**Arabidopsis thaliana CYP65, Peptidyl-prolyl cis-trans isomerase CYP65**

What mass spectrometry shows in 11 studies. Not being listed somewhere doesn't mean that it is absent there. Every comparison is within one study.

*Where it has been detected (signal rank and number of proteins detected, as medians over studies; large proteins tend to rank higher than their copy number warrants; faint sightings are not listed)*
• seedling  no. 3700 of 6100 (3 studies, 3700 to 3900)
• whole plant  no. 5300 of 10000 (1 study)
• seed  no. 5200 of 7800 (1 study)

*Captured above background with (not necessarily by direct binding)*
• nuclear TurboID-YFP-NLS vs wild type, both with 50 µM biotin for 3 h [streptavidin pull-downs from 5-day-old Arabidopsis thaliana seedlings]: 2.9-fold (n=3)
• GBPL3-TurboID-3HA pull-down vs wild-type control pull-down [streptavidin pull-downs from biotin-treated 7-day-old Arabidopsis thaliana seedlings]: quantified only in GBPL3 bait (n=2)
• ACINUS-TurboID vs TurboID-YFP control [streptavidin pull-downs from 10-day-old Arabidopsis thaliana seedlings]: 9.9-fold (n=3)
• ACINUSΔRSB-TurboID vs TurboID-YFP control [streptavidin pull-downs from 10-day-old Arabidopsis thaliana seedlings]: 3-fold (n=3)
• SR45-TurboID vs TurboID-YFP control [streptavidin pull-downs from 10-day-old Arabidopsis thaliana seedlings]: 4.8-fold (n=3)
• CRWN1-TurboID pull-down vs wild-type control [streptavidin pull-downs from one-week-old Arabidopsis thaliana seedlings]: quantified only in CRWN1 bait (n=3)
• CRWN3-TurboID pull-down vs wild-type control [streptavidin pull-downs from one-week-old Arabidopsis thaliana seedlings]: quantified only in CRWN3 bait (n=3)
• ACINUS-VENUS-TurboID pull-down vs YFP-TurboID control pull-down [anti-GFP pull-downs from nucleus-enriched extracts of 10-day-old Arabidopsis thaliana seedlings]: quantified only in ACINUS bait (n=3)
• CHR4 pull-down vs YFP alone [GFP-trap pull-downs from nuclei of Arabidopsis thaliana shoot tissue]: 3.3-fold (n=3)